== ESL2, EST/SMG-like protein 2, Saccharomyces cerevisiae ==

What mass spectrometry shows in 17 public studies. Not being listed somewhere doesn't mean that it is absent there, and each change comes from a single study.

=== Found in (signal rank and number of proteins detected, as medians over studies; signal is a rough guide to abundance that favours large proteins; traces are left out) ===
cultured cells: no. 2100 of 3800 (12 studies, middle half 1800 to 2600)

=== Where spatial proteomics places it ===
cytosol: yeast cells

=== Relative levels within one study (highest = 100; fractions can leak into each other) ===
fractions of cultured cells: whole 100, carbonate-washed membranes 40, ER membranes, Rtn1 immunoisolation 33, crude membranes 31

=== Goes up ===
rpn4 deletion vs wild type, both untreated — wild-type Saccharomyces cerevisiae cells grown in SCD medium — quantified only in rpn4 untreated (n=4)

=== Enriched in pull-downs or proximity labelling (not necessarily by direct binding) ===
HA-PUB1 mutant N pull-down vs background control pull-down — anti-HA pull-downs from Saccharomyces cerevisiae cell lysates — 3.6x (n=5)

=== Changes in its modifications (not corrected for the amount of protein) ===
S126 phosphorylation (P36168): rapamycin for 1 h vs untreated, in npr1 deletion cells — Saccharomyces cerevisiae cells grown in synthetic dextrose complete medium — 1.6x higher (n=3)
S126 phosphorylation (P36168): nitrogen starvation vs exponential growth, wild type — Saccharomyces cerevisiae wild-type cells grown in synthetic dextrose complete medium — 2.8x lower (n=6)
S139 phosphorylation (P36168): nitrogen starvation vs exponential growth, wild type — Saccharomyces cerevisiae wild-type cells grown in synthetic dextrose complete medium — 4.4x lower (n=6)
S141 phosphorylation (P36168): nitrogen starvation vs exponential growth, wild type — Saccharomyces cerevisiae wild-type cells grown in synthetic dextrose complete medium — 2x lower (n=6)
S146 phosphorylation (P36168): nitrogen starvation vs exponential growth, wild type — Saccharomyces cerevisiae wild-type cells grown in synthetic dextrose complete medium — 2.2x lower (n=6)
S153 phosphorylation (P36168): rapamycin for 1 h vs untreated, in npr1 deletion cells — Saccharomyces cerevisiae cells grown in synthetic dextrose complete medium — 1.9x higher (n=3)
S5 phosphorylation (P36168): nitrogen starvation vs exponential growth, wild type — Saccharomyces cerevisiae wild-type cells grown in synthetic dextrose complete medium — 3.4x lower (n=6)
S85 phosphorylation (P36168): nitrogen starvation vs exponential growth, wild type — Saccharomyces cerevisiae wild-type cells grown in synthetic dextrose complete medium — 2.5x lower (n=6)